== Guanylate-binding protein 6 (GBP6) in Homo sapiens ==

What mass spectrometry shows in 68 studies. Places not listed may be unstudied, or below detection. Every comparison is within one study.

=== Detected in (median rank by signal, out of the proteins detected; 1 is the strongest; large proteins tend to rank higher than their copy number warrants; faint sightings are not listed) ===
esophagus — rank 88 of 2100 (5 studies, 39 to 1000)
cervix — rank 85 of 460 (1 study)
saliva (microbial community with Homo sapiens) — rank 160 of 1100 (1 study)
tonsil — rank 350 of 3600 (2 studies, 170 to 540)
gingival crevicular fluid (Homo sapiens with microbial community) — rank 340 of 2500 (1 study)
uterine fluid — rank 420 of 2400 (1 study)
T2 cells — rank 690 of 4700 (1 study)
head and neck squamous cell carcinoma tumor — rank 990 of 9200 (1 study)
saliva — rank 250 of 520 (7 studies, 96 to 600)
amniotic fluid cells — rank 620 of 2700 (1 study)
dental plaque (microbial community with Homo sapiens) — rank 630 of 2500 (1 study)
sputum — rank 670 of 2200 (2 studies, 83 to 1300)
organotypic epidermis — rank 1200 of 6700 (1 study)
bronchial epithelial cells (Homo sapiens with Severe acute respiratory syndrome-related coronavirus) — rank 1100 of 5400 (1 study)
bronchial epithelial cells (Homo sapiens with Severe acute respiratory syndrome coronavirus 2) — rank 1100 of 5400 (1 study)
BxPC-3 cells — rank 990 of 3400 (2 studies)
oral squamous cell carcinoma — rank 1200 of 4600 (1 study)
air-liquid interface bronchial epithelial cultures (Homo sapiens with Rhinovirus C) — rank 820 of 1900 (1 study)
bronchial epithelial cells — rank 1200 of 3700 (3 studies, 990 to 1400)
skin organoid epidermis — rank 1700 of 7100 (1 study)
upper respiratory tract swabs (Homo sapiens with Severe acute respiratory syndrome coronavirus 2) — rank 730 of 1200 (1 study)
A431 cells — rank 1700 of 6200 (2 studies, 1200 to 2300)
urothelial cells (Homo sapiens with BK polyomavirus) — rank 2000 of 7500 (1 study)
urothelial cells — rank 2000 of 7500 (1 study)
bronchoalveolar lavage fluid — rank 1600 of 4600 (1 study)
nasal epithelium ALI culture (Homo sapiens with Severe acute respiratory syndrome coronavirus 2) — rank 1500 of 4300 (1 study)
epidermis — rank 1000 of 1900 (1 study)
HaCaT cells — rank 1900 of 5800 (3 studies, 1600 to 5700)
tumor interstitial fluid — rank 1200 of 2200 (1 study)
HaCaT cells (Homo sapiens with Human alphaherpesvirus 1) — rank 1900 of 5800 (1 study)
nasal epithelium ALI culture — rank 1700 of 4300 (1 study)
anus — rank 1400 of 2600 (1 study)
skin — rank 2300 of 5400 (1 study)
SCaBER cells — rank 2300 of 5400 (1 study)
granulosa cells — rank 2500 of 5200 (2 studies, 2000 to 2900)
OKF6/TERT1 cells — rank 2200 of 4100 (1 study)
prostate — rank 1700 of 2500 (1 study)
iPSC-derived astrocytes (Homo sapiens with JC polyomavirus) — rank 3200 of 7600 (1 study)
stratum corneum — rank 2200 of 3500 (1 study)
colon organoids — rank 3300 of 7400 (1 study)
limbal epithelial stem cells — rank 2600 of 4100 (1 study)
lung tumor — rank 3500 of 6800 (2 studies, 2600 to 4500)
N/TERT-1 keratinocytes — rank 3800 of 6900 (1 study)
lung — rank 4600 of 9800 (2 studies, 3400 to 5900)
melanoma — rank 4100 of 7300 (1 study)
renal proximal tubular epithelial cells — rank 5300 of 7500 (1 study)

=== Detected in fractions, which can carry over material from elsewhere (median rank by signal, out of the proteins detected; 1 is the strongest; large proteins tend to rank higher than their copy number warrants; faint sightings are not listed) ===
salivary pellicle, pellicle — rank 28 of 450 (1 study)
bronchial epithelial cells, mucus — rank 970 of 4000 (1 study)

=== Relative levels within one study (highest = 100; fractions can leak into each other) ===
upper aerodigestive tract cancer cell lines 100, esophagus cancer cell lines 47, pancreas cancer cell lines 7, stomach cancer cell lines 6
HCC70 cells 100, HCC1954 cells 18, HCC1937 cells 17, HCC1187 cells 10, down to LCC2 cells 9
CAL-33 cells 100, SK-N-AS cells 37, HEK293T cells 33, Jurkat cells 16
A431 cells 100

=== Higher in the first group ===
about 26 weeks vs about 20 weeks of gestation — albumin-depleted amniotic fluid from pregnant women — 1.6× (n=7)
about 31-33 weeks vs about 20 weeks of gestation — albumin-depleted amniotic fluid from pregnant women — 1.8× (n=7)
term vs second trimester gestation — extracellular vesicles isolated from human amniotic fluid — 6.6× (n=6)
squamous cell carcinoma vs adenocarcinoma — early-stage non-small cell lung cancer tumours — 4× (n=32)
IFN-γ (24 h) vs no IFN-γ, both with PTP4A1 siRNA — human NCI-H1944 lung adenocarcinoma cells — 2.2× (n=3)
IFN-γ (48 h) vs no IFN-γ, both with PTP4A1 siRNA — human NCI-H1944 lung adenocarcinoma cells — 2× (n=3)

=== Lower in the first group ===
oral squamous cell carcinoma vs normal-looking adjacent mucosa — buccal mucosa tissue of human patients — 28× (n=4)
ancestral SARS-CoV-2 (3 days) vs not infected — human Calu-3 lung adenocarcinoma cells — 1.3× (n=3)
active eosinophilic esophagitis vs controls without active disease — esophageal biopsies from people — 2.1× (n=15)
Barrett's esophagus vs normal esophagus — esophageal biopsies from humans — 36× (n=5)
0.22 um filtration vs non-processed — stimulated whole saliva pooled from healthy adult volunteers — quantified only in Non-processed (n=3)